## Escherichia coli iscA, Iron-binding protein IscA

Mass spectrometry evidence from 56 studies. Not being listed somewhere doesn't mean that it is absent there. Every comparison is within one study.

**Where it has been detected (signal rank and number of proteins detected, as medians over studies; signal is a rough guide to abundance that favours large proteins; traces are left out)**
* cultured cells (Escherichia coli with Escherichia virus T7): rank 590 of 2700 (1 study)
* cultured cells (Escherichia coli with Escherichia phage hildybeyeler): rank 670 of 2400 (1 study)
* cultured cells: rank 730 of 1800 (49 studies, middle half 530 to 940)
* cultured cells (Escherichia coli with Eggerthella lenta): rank 790 of 1300 (1 study)
* biofilm: rank 1100 of 2400 (1 study)
* cultured cells (Escherichia coli with Piromyces finnis): rank 980 of 1600 (1 study)

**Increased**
* Escherichia coli K-12 cells | editing-deficient IleRS vs wild-type IleRS, both with clpB deletion and valine added | 1.7-fold (n=4)
* Escherichia coli K-12 cells | valine added vs no addition, editing-deficient IleRS | 1.8-fold (n=4)
* uropathogenic Escherichia coli CFT073 cells grown in MOPS glucose minimal medium | aerobic vs anaerobic growth, wild type | 2.2-fold (n=3)
* Escherichia coli K-12 MG1655 cells grown in MOPS glucose minimal medium | aerobic vs anaerobic growth, wild type | 2.2-fold (n=3)
* Escherichia coli K-12 cells growing in LB | 45 min outgrowth vs stationary phase (0 min) | 5.5-fold (n=2)
* Escherichia coli K-12 cells growing in LB | 90 min outgrowth vs stationary phase (0 min) | 16-fold (n=2)
* Escherichia coli K-12 MG1655 cultures | 5x rnpA49 amplification vs rnpA49 parent, both at 40 C | 1.4-fold (n=2)
* Escherichia coli BW25113 cells grown anaerobically in LB with nitrate | tusA deletion vs wild type | 1.8-fold (n=3)
* engineered formatotrophic Escherichia coli K4 strains carrying the mevalonate pathway plasmid | evolved K4Me2 vs K4e parental strain, during mevalonate production | 2.7-fold (n=4)

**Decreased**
* Escherichia coli W3110 Δrha cells carrying a rhamnose-inducible expression vector, grown in LB | periplasmic hGH production (Hbp signal peptide) vs empty vector | quantified only in empty vector (n=3)
* Escherichia coli W3110 Δrha cells carrying a rhamnose-inducible expression vector, grown in LB | periplasmic hGH production (OmpA signal peptide) vs empty vector | 1.9-fold (n=3)
* Escherichia coli W3110 Δrha cells carrying a rhamnose-inducible expression vector, grown in LB | periplasmic hGH production (PhoA signal peptide) vs empty vector | 2.1-fold (n=3)
* Escherichia coli clinical strain B36 cells | human serum vs RPMI medium, 2 h | 1.6-fold (n=6)
* Escherichia coli clinical strain MS14384 cells | human serum vs RPMI medium, 2 h | 1.9-fold (n=6)
* Escherichia coli clinical strain MS14387 cells | human serum vs RPMI medium, 2 h | 1.7-fold (n=6)
* uropathogenic Escherichia coli CFT073 cells grown in MOPS glucose minimal medium | fur deletion vs wild type, anaerobic growth | 2.4-fold (n=3)
* Escherichia coli K-12 MG1655 cells grown in MOPS glucose minimal medium | fur deletion vs wild type, aerobic growth | 1.7-fold (n=3)
* Escherichia coli K-12 cultures grown in LB | carbon starvation (4 h in M9 salts without carbon) vs exponential growth in LB | 6.6-fold (n=2)
* Escherichia coli K-12 DH5α cells grown in M9LB medium | early stationary phase vs exponential phase | 4.4-fold (n=3)
* Escherichia coli K-12 MG1655 cells grown in Gutnick minimal medium and nitrogen-starved for 24 h | hfq deletion vs wild type | 2-fold (n=3)

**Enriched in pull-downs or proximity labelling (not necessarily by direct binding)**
* probe-labelled Escherichia coli K-12 cells, avidin pull-down | probe A-PM-P2 50 µM vs DMSO | 3.9-fold (n=4)